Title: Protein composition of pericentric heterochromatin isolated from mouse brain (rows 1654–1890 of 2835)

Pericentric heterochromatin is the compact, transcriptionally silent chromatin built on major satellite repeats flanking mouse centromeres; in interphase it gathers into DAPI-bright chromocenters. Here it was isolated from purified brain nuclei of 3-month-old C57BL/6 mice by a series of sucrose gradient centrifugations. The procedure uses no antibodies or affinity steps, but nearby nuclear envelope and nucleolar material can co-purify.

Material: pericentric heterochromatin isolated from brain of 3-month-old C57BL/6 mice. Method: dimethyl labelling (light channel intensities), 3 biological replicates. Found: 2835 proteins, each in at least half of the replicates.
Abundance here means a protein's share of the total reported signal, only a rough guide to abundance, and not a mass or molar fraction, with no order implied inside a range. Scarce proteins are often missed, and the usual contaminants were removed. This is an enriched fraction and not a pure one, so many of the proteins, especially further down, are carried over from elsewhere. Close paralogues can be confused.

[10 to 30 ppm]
Alpha-actinin-4 (Actn4); RAC-alpha serine/threonine-protein kinase (Akt1); AP-3 complex subunit delta-1 (Ap3d1); ADP-ribosylation factor GTPase-activating protein 2 (Arfgap2); Aryl hydrocarbon receptor nuclear translocator 2 (Arnt2); Cyclic AMP-dependent transcription factor ATF-2 (Atf2); V-type proton ATPase 116 kDa subunit a 1 (Atp6v0a1); V-type proton ATPase subunit H (Atp6v1h); Complement C1q subcomponent subunit A (C1qa); Complement C1q subcomponent subunit C (C1qc); Coiled-coil domain-containing protein 97 (Ccdc97); Cyclin-K (Ccnk); Cyclin-L1 (Ccnl1); Anaphase-promoting complex subunit CDC26 (Cdc26); Serine/threonine-protein kinase MRCK beta (Cdc42bpb); Cyclin-dependent kinase 7 (Cdk7); Chromodomain-helicase-DNA-binding protein 1 (Chd1); CDKN1A interacting zinc finger protein 1 (Ciz1); CAP-Gly domain-containing linker protein 2 (Clip2); Dual specificity protein kinase CLK3 (Clk3); Polyribonucleotide 5'-hydroxyl-kinase Clp1 (Clp1); Cullin-2 (Cul2); Dynactin subunit 1 (Dctn1); DET1- and DDB1-associated protein 1 (Dda1); ATP-dependent RNA helicase DDX24 (Ddx24); Diacylglycerol kinase beta (Dgkb); Pre-mRNA-splicing factor ATP-dependent RNA helicase DHX16 (Dhx16); Deoxynucleotidyltransferase terminal-interacting protein 2 (Dnttip2).
Developmentally-regulated GTP-binding protein 2 (Drg2); Eukaryotic translation initiation factor 5B (Eif5b); DNA excision repair protein ERCC-1 (Ercc1); Ethanolamine-phosphate phospho-lyase (Etnppl); Transcription factor ETV6 (Etv6); F-box only protein 11 (Fbxo11); Forkhead box protein G1 (Foxg1); Protein furry homolog (Fry); GATA zinc finger domain-containing protein 1 (Gatad1); G patch domain-containing protein 1 (Gpatch1); G-protein-signaling modulator 2 (Gpsm2); Protein C10 (Grcc10); General transcription factor II-I repeat domain-containing protein 1 (Gtf2ird1); Host cell factor 2 (Hcfc2); Beta-hexosaminidase subunit beta (Hexb); Heat shock factor protein 1 (Hsf1); Inhibitor of growth protein 5 (Ing5); Ras GTPase-activating-like protein IQGAP2 (Iqgap2); Probable JmjC domain-containing histone demethylation protein 2C (Jmjd1c); KIF-binding protein (Kifbp); U6 snRNA-associated Sm-like protein LSm8 (Lsm8); Microtubule-actin cross-linking factor 1, isoforms 1/2/3/4 (Macf1); Macoilin (Maco1); Mitogen-activated protein kinase 8 (Mapk8); Membrane-bound acylglycerophosphatidylinositol O-acyltransferase MBOAT7 (Mboat7); Mediator of RNA polymerase II transcription subunit 13 (Med13); Mediator of RNA polymerase II transcription subunit 13-like (Med13l); Homeobox protein Meis1 (Meis1).
GATOR2 complex protein MIOS (Mios); ATPase MORC2A (Morc2a); MRG/MORF4L-binding protein (Mrgbp); ATP synthase F(0) complex subunit 8 (Mtatp8); Myosin light chain 1/3, skeletal muscle isoform (Myl1); Neurobeachin (Nbea); Nuclear receptor coactivator 1 (Ncoa1); NADH dehydrogenase [ubiquinone] 1 alpha subcomplex subunit 13 (Ndufa13); NADH dehydrogenase [ubiquinone] 1 beta subcomplex subunit 10 (Ndufb10); NADH dehydrogenase [ubiquinone] 1 beta subcomplex subunit 11, mitochondrial (Ndufb11); NADH dehydrogenase [ubiquinone] 1 beta subcomplex subunit 4 (Ndufb4); 60S ribosome subunit biogenesis protein NIP7 homolog (Nip7); NF-kappa-B inhibitor-interacting Ras-like protein 1 (Nkiras1); Non-structural maintenance of chromosomes element 4 (Nsmce4a); Numb-like protein (Numbl); Poly(A) polymerase gamma (Papolg); Phosphatase and actin regulator 1 (Phactr1); PHD finger protein 20 (Phf20); GPI-anchor transamidase component PIGU (Pigu); Membrane-associated phosphatidylinositol transfer protein 1 (Pitpnm1); DNA-directed RNA polymerases I and III subunit RPAC1 (Polr1c); NADPH--cytochrome P450 reductase (Por); Serine/threonine-protein phosphatase 2A 56 kDa regulatory subunit (Ppp2r5d); 26S proteasome regulatory subunit 8 (Psmc5); Pyrroline-5-carboxylate reductase 2 (Pycr2); Ras-related protein Rab-2A (Rab2a/Rab2b); Rab3 GTPase-activating protein catalytic subunit (Rab3gap1); Rab3 GTPase-activating protein non-catalytic subunit (Rab3gap2).
Ran-binding protein 3 (Ranbp3); RNA-binding protein 12 (Rbm12); Receptor expression-enhancing protein 2 (Reep2); Replication factor C subunit 1 (Rfc1); Replication factor C subunit 2 (Rfc2); Replication factor C subunit 5 (Rfc5); GTP-binding protein Rit2 (Rit2); Replication protein A 70 kDa DNA-binding subunit (Rpa1); Replication protein A 14 kDa subunit (Rpa3); Rabphilin-3A (Rph3a); Retinoic acid receptor RXR-beta (Rxrb); Ryanodine receptor 2 (Ryr2); Sec1 family domain-containing protein 2 (Scfd2); Sentrin-specific protease 2 (Senp2); SWI/SNF-related matrix-associated actin-dependent regulator of chromatin subfamily A member 1 (Smarca1); Transcription factor SOX-5 (Sox5); Signal peptidase complex subunit 3 (Spcs3); Signal recognition particle 14 kDa protein (Srp14); Signal transducer and activator of transcription 3 (Stat3); Transcription elongation factor A protein 1 (Tcea1); G/T mismatch-specific thymine DNA glycosylase (Tdg); Mitochondrial import receptor subunit TOM70 (Tomm70); tRNA (uracil-5-)-methyltransferase homolog A (Trmt2a); Upstream stimulatory factor 1 (Usf1); Ubiquitin carboxyl-terminal hydrolase 22 (Usp22); YTH domain-containing family protein 3 (Ythdf3); Zinc finger and BTB domain-containing protein 4 (Zbtb4); Zinc finger CCCH domain-containing protein 15 (Zc3h15).
Zinc finger CCHC domain-containing protein 12 (Zcchc12); Zinc finger CCHC domain-containing protein 8 (Zcchc8); Zinc finger homeobox protein 2 (Zfhx2); Zinc finger protein 612 (Zfp612); Zinc finger X-chromosomal protein (Zfx); Zinc finger protein 280C (Znf280c); Zinc finger protein 280D (Znf280d); Zinc finger protein 609 (Znf609).

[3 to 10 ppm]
Aminoacyl tRNA synthase complex-interacting multifunctional protein 2 (Aimp2); Ankyrin repeat domain-containing protein 11 (Ankrd11); Ankyrin repeat domain-containing protein 17 (Ankrd17); Adipocyte plasma membrane-associated protein (Apmap); AT-rich interactive domain-containing protein 4A (Arid4a); AT-rich interactive domain-containing protein 5B (Arid5b); Astrotactin-1 (Astn1); ATP synthase F(0) complex subunit e, mitochondrial (Atp5me); V-type proton ATPase subunit E 1 (Atp6v1e1); BTB/POZ domain-containing protein 17 (Btbd17); Phospholipid transfer protein C2CD2L (C2cd2l); Calcineurin-binding protein cabin-1 (Cabin1); Calmodulin-binding transcription activator 2 (Camta2); Chromobox protein homolog 7 (Cbx7); Cyclin-H (Ccnh); Centrin-2 (Cetn2); Chitinase domain-containing protein 1 (Chid1); CCR4-NOT transcription complex subunit 11 (Cnot11); CCR4-NOT transcription complex subunit 3 (Cnot3); Cytoplasmic polyadenylation element-binding protein 2 (Cpeb2).
Protein disulfide isomerase Creld1 (Creld1); Copper homeostasis protein cutC homolog (Cutc); mRNA-decapping enzyme 1A (Dcp1a); ATP-dependent RNA helicase DDX25 (Ddx25); Diacylglycerol kinase iota (Dgki); Putative ATP-dependent RNA helicase DHX57 (Dhx57); Ribonuclease 3 (Drosha); Probable E3 ubiquitin-protein ligase DTX3 (Dtx3); Early growth response protein 3 (Egr3); Eukaryotic translation initiation factor 3 subunit C (Eif3c); Eukaryotic translation initiation factor 3 subunit G (Eif3g); Eukaryotic translation initiation factor 3 subunit I (Eif3i); Eukaryotic translation initiation factor 4E type 2 (Eif4e2); Exosome complex component 10 (Exosc10); FERM, ARHGEF and pleckstrin domain-containing protein 1 (Farp1); G patch domain-containing protein 11 (Gpatch11); G-protein coupled receptor-associated sorting protein 2 (Gprasp2); G-rich sequence factor 1 (Grsf1); Trifunctional enzyme subunit beta, mitochondrial (Hadhb); Protein HEXIM1 (Hexim1).
Hippocalcin-like protein 4 (Hpcal4); Little elongation complex subunit 1 (Ice1); Inhibitor of growth protein 2 (Ing2); Chromatin-remodeling ATPase INO80 (Ino80); INO80 complex subunit C (Ino80c); Importin-9 (Ipo9); Voltage-gated potassium channel subunit beta-2 (Kcnab2); Potassium channel tetramerisation domain containing 18 (Kctd18); Lysine-specific histone demethylase 1B (Kdm1b); Kinesin-like protein KIF3A (Kif3a); Kinesin light chain 1 (Klc1); Kelch domain-containing protein 2 (Klhdc2); Importin subunit alpha-1 (Kpna2); Protein KRI1 homolog (Kri1); VIP36-like protein (Lman2l); Leucine-rich repeat-containing protein 41 (Lrrc41); U6 snRNA-associated Sm-like protein LSm2 (Lsm2); Cell growth-regulating nucleolar protein (Lyar); Putative nucleotidyltransferase MAB21L1 (Mab21l1/Mab21l2); Mitogen-activated protein kinase 14 (Mapk14).
Methyl-CpG-binding domain protein 1 (Mbd1); MAP3K12-binding inhibitory protein 1 (Mbip); Mediator of DNA damage checkpoint protein 1 (Mdc1); Mediator of RNA polymerase II transcription subunit 7 (Med7); Mesoderm-specific transcript protein (Mest); Protein AF-9 (Mllt3); Ras-related protein M-Ras (Mras); MORF4 family-associated protein 1 (Mrfap1); DNA mismatch repair protein Msh3 (Msh3); Probable N-acetyltransferase 14 (Nat14); Nibrin (Nbn); NADH dehydrogenase [ubiquinone] iron-sulfur protein 5 (Ndufs5); Neurofibromin (Nf1); Nuclear transcription factor Y subunit beta (Nfyb); MKI67 FHA domain-interacting nucleolar phosphoprotein (Nifk); Neuronal PAS domain-containing protein 2 (Npas2); Mineralocorticoid receptor (Nr3c2); FMR1-interacting protein NUFIP2 (Nufip2); PEST proteolytic signal-containing nuclear protein (Pcnp); Pyridoxal-dependent decarboxylase domain-containing protein 1 (Pdxdc1).
Peroxisomal targeting signal 1 receptor (Pex5); Histone lysine demethylase PHF8 (Phf8); Protein phosphatase 1, regulatory subunit 9A (Ppp1r9a); cAMP-dependent protein kinase type II-beta regulatory subunit (Prkar2b); Proline-rich protein 3 (Prr3); Protein PRRC2A (Prrc2a); PH and SEC7 domain-containing protein 1 (Psd); Ras-related protein Rab-3A (Rab3a); RNA-binding protein 28 (Rbm28); E3 ubiquitin-protein ligase RBX1 (Rbx1); E3 ubiquitin-protein ligase Rnf220 (Rnf220); Long-chain fatty acid transport protein 4 (Slc27a4); Stromal membrane-associated protein 2 (Smap2); Sorting nexin-27 (Snx27); Protein SSXT (Ss18); Signal transducer and activator of transcription 1 (Stat1); Double-stranded RNA-binding protein Staufen homolog 1 (Stau1); STE20/SPS1-related proline-alanine-rich protein kinase (Stk39); Small ubiquitin-related modifier 2 (Sumo2); Synaptopodin (Synpo).
Threonine--tRNA ligase 1, cytoplasmic (Tars1); Transportin-3 (Tnpo3); Testis-specific Y-encoded-like protein 4 (Tspyl4); Tetratricopeptide repeat protein 14 (Ttc14); Tubulin beta-6 chain (Tubb6); Ubiquitin-conjugating enzyme E2 J1 (Ube2j1); E3 ubiquitin-protein ligase UBR4 (Ubr4); Vacuolar protein sorting-associated protein 16 homolog (Vps16); tRNA (34-2'-O)-methyltransferase regulator WDR6 (Wdr6); Exportin-7 (Xpo7); Zinc finger CCHC domain-containing protein 17 (Zcchc17); Zinc finger protein 292 (Zfp292); Zinc finger protein ZIC 2 (Zic2); Zinc finger protein 143 (Znf143); Zinc finger protein 462 (Znf462); Zinc finger protein 830 (Znf830); Centromere/kinetochore protein zw10 homolog (Zw10).